**Proteins co-purifying with HA-tagged EIF4G4 from early-exponential Leishmania infantum promastigotes**

EIF4G4 is one of five eIF4G homologues in Leishmania. It forms an eIF4F-like complex with its own eIF4E partner and is thought to have roles in translation that differ from those of the related EIF4G3. Promastigotes expressing EIF4G4 with a C-terminal HA tag were grown for 24 h, in early exponential growth. Proteins captured on anti-HA beads from cytoplasmic extracts were compared with the same pull-down from untagged parental cells.

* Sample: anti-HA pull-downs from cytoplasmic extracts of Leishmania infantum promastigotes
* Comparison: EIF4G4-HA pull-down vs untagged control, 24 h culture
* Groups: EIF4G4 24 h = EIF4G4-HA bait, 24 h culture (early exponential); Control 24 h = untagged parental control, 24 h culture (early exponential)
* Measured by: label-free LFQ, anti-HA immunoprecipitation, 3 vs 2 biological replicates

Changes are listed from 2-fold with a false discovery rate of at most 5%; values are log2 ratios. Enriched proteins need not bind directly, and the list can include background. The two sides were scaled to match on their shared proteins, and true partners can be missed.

Of 85 proteins compared, 31 were enriched.

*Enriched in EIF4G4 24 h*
gene	protein	log2 ratio	replicates agreeing
LINF_350055900	polyadenylate-binding protein 1	+2.4	3/3
LINF_250005800	poly(A)-binding protein 3	+2.2	3/3
LINF_360007100	elongation factor 2	+2.1	3/3
LINF_330033000	heat shock protein - putative	+2.1	3/3
LINF_010012900	eukaryotic initiation factor 4a - putative	+1.9	3/3
LINF_330010000	heat shock protein 83-17	+1.7	3/3
LINF_090018100	translation initiation factor EIF-2B gamma subunit - putative	+1.6	3/3
LINF_230021100	T-complex protein 1 - gamma subunit - putative	+1.5	3/3
LINF_320009100	ATP-dependent RNA helicase - putative	+1.1	3/3

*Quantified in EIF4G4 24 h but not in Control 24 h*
gene name	protein name	replicates detected
LINF_360070500	eukaryotic translation initation factor 4 gamma - putative	3/3
LINF_280032200	eukaryotic translation initiation factor 4E - putative	3/3
LINF_200006100	phosphoglycerate kinase C - glycosomal	3/3
LINF_350050500	CS domain containing protein - putative	3/3
LINF_010010300	long-chain-fatty-acid-CoA ligase - putative	3/3
LINF_300033500	chaperonin HSP60/CNP60 - putative	3/3
LINF_130012200	ubiquitin-like protein	3/3
LINF_220005800	heat shock protein DNAJ - putative	3/3
LINF_340011100	leucine-rich repeat protein - putative	3/3
LINF_240012800	malic enzyme - putative	3/3
LINF_170008800	cystathionine beta-synthase	3/3
LINF_130009400	Alba - putative	3/3
LINF_330032500	Rab-GTPase-TBC domain containing protein - putative	3/3
LINF_360037500	succinyl-CoA ligase	3/3
LINF_030014900	eukaryotic initiation factor 2a - putative	3/3
LINF_360068400	flagellum targeting protein kharon1 - putative	3/3
LINF_090018500	mitochondrial RNA binding protein 2	3/3
LINF_360069000	Haloacid dehalogenase-like hydrolase - putative	3/3
LINF_270016900	vesicular transport protein (CDC48 homologue) - putative	3/3
LINF_190005100	hypothetical protein - conserved	3/3
LINF_230007100	endoribonuclease L-PSP (pb5) - putative	3/3
LINF_280018600	phenylalanine-4-hydroxylase	3/3

Two poly(A)-binding proteins, PABP1 and PABP3, are among the most enriched, together with eIF4a and elongation factor 2. The bait and a putative eIF4E are detected only with the tagged protein, as is an Alba-domain RNA-binding protein. Chaperones such as HSP83 and a CCT subunit are also enriched and may partly reflect non-specific binding.